Title: COA4 (Cytochrome oxidase assembly factor 4) in Saccharomyces cerevisiae

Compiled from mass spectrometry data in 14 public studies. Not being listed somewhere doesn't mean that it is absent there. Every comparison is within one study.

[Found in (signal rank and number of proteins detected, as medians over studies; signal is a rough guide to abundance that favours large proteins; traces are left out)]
* colonies | rank 1100 of 2500 (1 study)
* cultured cells | rank 2000 of 3300 (6 studies, 950 to 2700)

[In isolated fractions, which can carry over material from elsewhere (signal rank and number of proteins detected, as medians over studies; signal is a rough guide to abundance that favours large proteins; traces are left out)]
* cultured cells, mitochondria | rank 1200 of 4100 (1 study)

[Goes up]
* rpn4 deletion vs wild type, both untreated, in wild-type Saccharomyces cerevisiae cells grown in SCD medium: 2.3x (n=4)
* nocodazole mitotic arrest (90 min) vs early S-phase (30 min) after release from G1, in W303 Saccharomyces cerevisiae cells synchronized in G1 with alpha factor and released: 1.3x (n=3)
* 37 °C vs 23 °C in wild type, in mitochondria isolated from Saccharomyces cerevisiae YPH499 cells: 1.7x (n=4)

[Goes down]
* 10 h vs 0 h in sporulation medium, in diploid SK1 budding yeast cells: 1.9x (n=3)
* atg13 deletion vs wild type, both under nitrogen starvation, in Saccharomyces cerevisiae W303-derived yeast cells: 1.7x (n=3)
* atg13 pho81 double deletion vs wild type, both under nitrogen starvation, in Saccharomyces cerevisiae W303-derived yeast cells: 1.5x (n=3)
* 8 mM DTT (2 h) vs untreated, in whole-cell homogenate of Saccharomyces cerevisiae (strain SSY122) cells grown in SCD medium: 3.1x (n=3)

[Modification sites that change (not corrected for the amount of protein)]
* S2 phosphorylation (Q05809): rim15 deletion vs wild type, both treated with rapamycin for 1 h, in Saccharomyces cerevisiae cells grown in synthetic dextrose complete medium: 3.2x lower (n=3)
* S2 phosphorylation (Q05809): rapamycin for 1 h vs untreated, in npr1 deletion cells, in Saccharomyces cerevisiae cells grown in synthetic dextrose complete medium: 1.7x higher (n=3)
* S2 phosphorylation (Q05809): nitrogen starvation vs exponential growth, wild type, in Saccharomyces cerevisiae wild-type cells grown in synthetic dextrose complete medium: 1.6x lower (n=6)